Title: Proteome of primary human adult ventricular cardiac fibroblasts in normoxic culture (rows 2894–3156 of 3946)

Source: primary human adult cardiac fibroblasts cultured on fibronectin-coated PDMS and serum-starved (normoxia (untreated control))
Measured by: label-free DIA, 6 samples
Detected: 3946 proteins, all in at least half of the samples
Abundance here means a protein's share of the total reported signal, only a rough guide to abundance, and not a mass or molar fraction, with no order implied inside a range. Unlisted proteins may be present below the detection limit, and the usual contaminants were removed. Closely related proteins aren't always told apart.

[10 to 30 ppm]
A2ML1 (Alpha-2-macroglobulin-like protein 1); AARSD1 (Alanyl-tRNA editing protein Aarsd1); ABHD4 ((Lyso)-N-acylphosphatidylethanolamine lipase); ACAD9 (Complex I assembly factor ACAD9, mitochondrial); ADAMTS1 (A disintegrin and metalloproteinase with thrombospondin motifs 1); AGTRAP (Type-1 angiotensin II receptor-associated protein); AKT2 (RAC-beta serine/threonine-protein kinase); ANKFY1 (Rabankyrin-5); ANTXR1 (Anthrax toxin receptor 1); APP (Amyloid-beta precursor protein); ASCC2 (Activating signal cointegrator 1 complex subunit 2); ATXN2 (Ataxin-2); AVL9 (Late secretory pathway protein AVL9 homolog); B2M (Beta-2-microglobulin); BCCIP (BRCA2 and CDKN1A-interacting protein); BCKDHA (2-oxoisovalerate dehydrogenase subunit alpha, mitochondrial); BID (BH3-interacting domain death agonist); BIN3 (Bridging integrator 3); BLOC1S6 (Biogenesis of lysosome-related organelles complex 1 subunit 6); BNIP3L (BCL2/adenovirus E1B 19 kDa protein-interacting protein 3-like); BORCS5 (BLOC-1-related complex subunit 5); BORCS6 (BLOC-1-related complex subunit 6); BROX (BRO1 domain-containing protein BROX); CARS2 (Probable cysteine--tRNA ligase, mitochondrial); CASP6 (Caspase-6); CBL (E3 ubiquitin-protein ligase CBL); CCAR1 (Cell division cycle and apoptosis regulator protein 1); CCDC43 (Coiled-coil domain-containing protein 43); CCZ1B/CCZ1 (Vacuolar fusion protein CCZ1 homolog B); CD81 (CD81 antigen).
CD9 (CD9 antigen); CD99 (CD99 antigen); CDKN2AIP (CDKN2A-interacting protein); CERT1 (Ceramide transfer protein); CHD4 (Chromodomain-helicase-DNA-binding protein 4); CHPF (Chondroitin sulfate synthase 2); CHTOP (Chromatin target of PRMT1 protein); CLCC1 (Chloride channel CLIC-like protein 1); CLN5 (Bis(monoacylglycero)phosphate synthase CLN5); CNOT2 (CCR4-NOT transcription complex subunit 2); CNTNAP3B/CNTNAP3 (Contactin-associated protein-like 3B); COG5 (Conserved oligomeric Golgi complex subunit 5); COMMD5 (COMM domain-containing protein 5); CPSF3 (Cleavage and polyadenylation specificity factor subunit 3); CRIM1 (Cysteine-rich motor neuron 1 protein); DAPK3 (Death-associated protein kinase 3); DBT (Lipoamide acyltransferase component of branched-chain alpha-keto acid dehydrogenase complex, mitochondrial); DCAKD (Dephospho-CoA kinase domain-containing protein); DCTN5 (Dynactin subunit 5); DDX24 (ATP-dependent RNA helicase DDX24); DENND10P1/DENND10 (Putative DENN domain-containing protein 10 B); DHRSX (Polyprenol dehydrogenase); DNAAF10 (Dynein axonemal assembly factor 10); DNAJC19 (Mitochondrial import inner membrane translocase subunit TIM14); DNAJC7 (DnaJ homolog subfamily C member 7); EDC4 (Enhancer of mRNA-decapping protein 4); EDEM3 (ER degradation-enhancing alpha-mannosidase-like protein 3); EFNB1 (Ephrin-B1); EHHADH (Peroxisomal bifunctional enzyme); EI24 (Etoposide-induced protein 2.4 homolog).
ELOVL1 (Very long chain fatty acid elongase 1); EMC8 (ER membrane protein complex subunit 8); EML1 (Echinoderm microtubule-associated protein-like 1); EPN2 (Epsin-2); EXOC1 (Exocyst complex component 1); FADD (FAS-associated death domain protein); FAM107B (Protein FAM107B); FBXO22 (F-box only protein 22); FEN1 (Flap endonuclease 1); FNTB (Protein farnesyltransferase subunit beta); FRMD8 (FERM domain-containing protein 8); FYTTD1 (UAP56-interacting factor); GABARAP/GABARAPL1 (Gamma-aminobutyric acid receptor-associated protein); GADD45GIP1 (Large ribosomal subunit protein mL64); GALNT7 (N-acetylgalactosaminyltransferase 7); GAPVD1 (GTPase-activating protein and VPS9 domain-containing protein 1); GCLC (Glutamate--cysteine ligase catalytic subunit); GDAP2 (Ganglioside-induced differentiation-associated protein 2); GGPS1 (Geranylgeranyl pyrophosphate synthase); GIT1 (ARF GTPase-activating protein GIT1); GOLPH3 (Golgi phosphoprotein 3); GOSR1 (Golgi SNAP receptor complex member 1); GPN1 (GPN-loop GTPase 1); GRN (Progranulin); GSDMA (Gasdermin-A); GSDMD (Gasdermin-D); GTPBP1 (GTP-binding protein 1); GTPBP4 (GTP-binding protein 4); HACL1 (2-hydroxyacyl-CoA lyase 1); HAT1 (Histone acetyltransferase type B catalytic subunit).
HDAC1 (Histone deacetylase 1); HINT3 (Adenosine 5'-monophosphoramidase HINT3); HMGN2 (Non-histone chromosomal protein HMG-17); HSPBP1 (Hsp70-binding protein 1); IDUA (Alpha-L-iduronidase); IFIT3 (Interferon-induced protein with tetratricopeptide repeats 3); IMPDH1 (Inosine-5'-monophosphate dehydrogenase 1); ISOC2 (Isochorismatase domain-containing protein 2); ITGB3 (Integrin beta-3); JAK1 (Tyrosine-protein kinase JAK1); KCTD5 (BTB/POZ domain-containing protein KCTD5); KIAA2013 (Uncharacterized protein KIAA2013); KIFBP (KIF-binding protein); LTBP2 (Latent-transforming growth factor beta-binding protein 2); LYN (Tyrosine-protein kinase Lyn); LZTFL1 (Leucine zipper transcription factor-like protein 1); MAN2C1 (Alpha-mannosidase 2C1); MAPKAPK2 (MAP kinase-activated protein kinase 2); MBLAC2 (Acyl-coenzyme A thioesterase MBLAC2); MID1 (E3 ubiquitin-protein ligase Midline-1); MOCS2 (Molybdopterin synthase catalytic subunit); MPP1 (55 kDa erythrocyte membrane protein); MRPL18 (Large ribosomal subunit protein uL18m); MRPL20 (Large ribosomal subunit protein bL20m); MRPL28 (Large ribosomal subunit protein bL28m); MRPL41 (Large ribosomal subunit protein mL41); MRPL48 (Large ribosomal subunit protein mL48); MRPS18A (Large ribosomal subunit protein mL66); MRPS25 (Small ribosomal subunit protein mS25); MRPS35 (Small ribosomal subunit protein mS35).
MSRA (Mitochondrial peptide methionine sulfoxide reductase); MTA2 (Metastasis-associated protein MTA2); MUSTN1 (Musculoskeletal embryonic nuclear protein 1); MYH15 (Myosin-15); NAA30 (N-alpha-acetyltransferase 30); NDE1 (Nuclear distribution protein nudE homolog 1); NDUFAF4 (NADH dehydrogenase [ubiquinone] 1 alpha subcomplex assembly factor 4); NEMF (Ribosome quality control complex subunit NEMF); NFKBIB (NF-kappa-B inhibitor beta); NFS1 (Cysteine desulfurase); NID1 (Nidogen-1); NLN (Neurolysin, mitochondrial); NME3 (Nucleoside diphosphate kinase 3); NOL3 (Nucleolar protein 3); NOLC1 (Nucleolar and coiled-body phosphoprotein 1); NOTCH2 (Neurogenic locus notch homolog protein 2); NPR2 (Atrial natriuretic peptide receptor 2); NPR3 (Atrial natriuretic peptide receptor 3); NR3C1 (Glucocorticoid receptor); NUDT19 (Acyl-coenzyme A diphosphatase NUDT19); NUDT3 (Diphosphoinositol polyphosphate phosphohydrolase 1); NUP214 (Nuclear pore complex protein Nup214); NUP35 (Nucleoporin NUP35); NUP43 (Nucleoporin Nup43); OCRL (Inositol polyphosphate 5-phosphatase OCRL); OGA (Protein O-GlcNAcase); OGFR (Opioid growth factor receptor); OSGEP (tRNA N6-adenosine threonylcarbamoyltransferase); OVCA2 (Esterase OVCA2); OXA1L (Mitochondrial inner membrane protein OXA1L).
PAM (Peptidyl-glycine alpha-amidating monooxygenase); PCOLCE2 (Procollagen C-endopeptidase enhancer 2); PDCL (Phosducin-like protein); PDPK1 (3-phosphoinositide-dependent protein kinase 1); PDXP (Chronophin); PEX11B (Peroxisomal membrane protein 11B); PIN4 (Peptidyl-prolyl cis-trans isomerase NIMA-interacting 4); PIP4K2B (Phosphatidylinositol 5-phosphate 4-kinase type-2 beta); PKN2 (Serine/threonine-protein kinase N2); PLCB3 (1-phosphatidylinositol 4,5-bisphosphate phosphodiesterase beta-3); PLSCR3 (Phospholipid scramblase 3); PLTP (Phospholipid transfer protein); PNO1 (RNA-binding protein PNO1); POF1B (Protein POF1B); POP4 (Ribonuclease P protein subunit p29); PTPRA (Receptor-type tyrosine-protein phosphatase alpha); QPCTL (Glutaminyl-peptide cyclotransferase-like protein); QTRT1 (Queuine tRNA-ribosyltransferase catalytic subunit 1); RAB2B (Ras-related protein Rab-2B); RAB3GAP1 (Rab3 GTPase-activating protein catalytic subunit); RABAC1 (Prenylated Rab acceptor protein 1); RABGGTB (Geranylgeranyl transferase type-2 subunit beta); RBM10 (RNA-binding protein 10); RBM24 (RNA-binding protein 24); RBM4 (RNA-binding protein 4); RBM42 (RNA-binding protein 42); RBP1 (Retinol-binding protein 1); RETREG2 (Reticulophagy regulator 2); RGS10 (Regulator of G-protein signaling 10); RING1 (E3 ubiquitin-protein ligase RING1).
RMDN2 (Regulator of microtubule dynamics protein 2); RMND1 (Required for meiotic nuclear division protein 1 homolog); RNASET2 (Ribonuclease T2); ROR1 (Inactive tyrosine-protein kinase transmembrane receptor ROR1); RPE (Ribulose-phosphate 3-epimerase); RPL7L1 (Ribosomal protein uL30-like); SART3 (Spliceosome associated factor 3, U4/U6 recycling protein); SCARB1 (Scavenger receptor class B member 1); SCRIB (Protein scribble homolog); SEC24B (Protein transport protein Sec24B); SEH1L (Nucleoporin SEH1); SELENOF (Selenoprotein F); SELENOI (Ethanolaminephosphotransferase 1); SEMA3C (Semaphorin-3C); SETD3 (Actin-histidine N-methyltransferase); SH3GLB2 (Endophilin-B2); SHC1 (SHC-transforming protein 1); SLC29A1 (Equilibrative nucleoside transporter 1); SLFN5 (Schlafen family member 5); SMAD3 (Mothers against decapentaplegic homolog 3); SMC1A (Structural maintenance of chromosomes protein 1A); SMTN (Smoothelin); SNAPIN (SNARE-associated protein Snapin); SNF8 (Vacuolar-sorting protein SNF8); SNW1 (SNW domain-containing protein 1); SPAG7 (Sperm-associated antigen 7); SPAST (Spastin); SPG21 (Maspardin); SPIN4 (Spindlin-4); SPOCK1 (Testican-1).
SRC (Proto-oncogene tyrosine-protein kinase Src); SRSF4 (Serine/arginine-rich splicing factor 4); SSH3 (Protein phosphatase Slingshot homolog 3); STAMBP (STAM-binding protein); STAT6 (Signal transducer and activator of transcription 6); SULF1 (Extracellular sulfatase Sulf-1); SURF6 (Surfeit locus protein 6); SYNJ2BP (Synaptojanin-2-binding protein); TANGO2 (Transport and Golgi organization protein 2 homolog); TAOK3 (Serine/threonine-protein kinase TAO3); TBC1D10A (TBC1 domain family member 10A); TBC1D15 (TBC1 domain family member 15); TBC1D22A (TBC1 domain family member 22A); TBCC (Tubulin-specific chaperone C); TGFB2 (Transforming growth factor beta-2 proprotein); TGOLN2 (Trans-Golgi network integral membrane protein 2); THYN1 (Thymocyte nuclear protein 1); TKFC (Triokinase/FMN cyclase); TMED3 (Transmembrane emp24 domain-containing protein 3); TMEM11 (Transmembrane protein 11, mitochondrial); TMEM119 (Transmembrane protein 119); TMEM59 (Transmembrane protein 59); TNS3 (Tensin-3); TP53RK (EKC/KEOPS complex subunit TP53RK); TPBG (Trophoblast glycoprotein); TRIM16 (Tripartite motif-containing protein 16); TRIP4 (Activating signal cointegrator 1); TRIR (Telomerase RNA component interacting RNase); TRMT10C (tRNA methyltransferase 10 homolog C); TSC22D1 (TSC22 domain family protein 1).
UBE2A (Ubiquitin-conjugating enzyme E2 A); UBQLN2 (Ubiquilin-2); UBTF (Nucleolar transcription factor 1); USP4/USP15 (Ubiquitin carboxyl-terminal hydrolase 4); USP47 (Ubiquitin carboxyl-terminal hydrolase 47); VAC14 (Protein VAC14 homolog); VPS33A (Vacuolar protein sorting-associated protein 33A); VPS33B (Vacuolar protein sorting-associated protein 33B); VPS37A (Vacuolar protein sorting-associated protein 37A); VPS39 (Vam6/Vps39-like protein); VPS52 (Vacuolar protein sorting-associated protein 52 homolog); VPS53 (Vacuolar protein sorting-associated protein 53 homolog); WDR12 (Ribosome biogenesis protein WDR12); WDR18 (WD repeat-containing protein 18); WDR37 (WD repeat-containing protein 37); WDR43 (WD repeat-containing protein 43); WDR45B (WD repeat domain phosphoinositide-interacting protein 3); XPOT (Exportin-T); XRN2 (5'-3' exoribonuclease 2); ZC3H7B (Zinc finger CCCH domain-containing protein 7B); ZFPL1 (Zinc finger protein-like 1); ZNF428 (Zinc finger protein 428); ZPR1 (Zinc finger protein ZPR1).